## PC 16:0_24:0

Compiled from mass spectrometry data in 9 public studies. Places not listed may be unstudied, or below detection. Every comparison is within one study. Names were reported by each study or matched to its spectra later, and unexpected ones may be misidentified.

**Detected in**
  basal ganglia (Mus musculus)	2 studies
  cerebellum (Mus musculus)	2 studies
  hypothalamus (Mus musculus)	2 studies
  medulla (Mus musculus)	2 studies
  midbrain (Mus musculus)	2 studies
  pons (Mus musculus)	2 studies
  thalamus (Mus musculus)	2 studies
  Abram cells (Canis lupus familiaris)	1 study
  Angus cells (Canis lupus familiaris)	1 study
  Bliley cells (Canis lupus familiaris)	1 study
  C2 cells (Canis lupus familiaris)	1 study
  CMT12 cells (Canis lupus familiaris)	1 study
  CMT27 cells (Canis lupus familiaris)	1 study
  DH82 cells (Canis lupus familiaris)	1 study
  Gracie cells (Canis lupus familiaris)	1 study
  Jones cells (Canis lupus familiaris)	1 study
  OS24 cells (Canis lupus familiaris)	1 study
  Tyler1 cells (Canis lupus familiaris)	1 study
  skeletal muscle (Danio rerio)	1 study
  MIA PaCa-2 cells (Homo sapiens)	1 study
  RCC4 cells (Homo sapiens)	1 study
  brain (Mus musculus)	1 study
  ear skin (Mus musculus)	1 study
  cerebral cortex (Mus musculus)	1 study
  hippocampus (Mus musculus)	1 study
  olfactory bulb (Mus musculus)	1 study
  liver (Mus musculus)	1 study
  bone marrow-derived macrophages (Mus musculus)	1 study

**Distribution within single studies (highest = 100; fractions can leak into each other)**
  Mus musculus: medulla 100, pons 89, thalamus 36, cerebellum 34, down to hippocampus 3

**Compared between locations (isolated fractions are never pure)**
  brain regions of 92-week-old wild-type C57BL/6N mice; cerebellum vs cerebral cortex: 6.1x higher (n=16)
  brain regions of 92-week-old wild-type C57BL/6N mice; olfactory bulb vs cerebral cortex: 1.9x higher (n=15)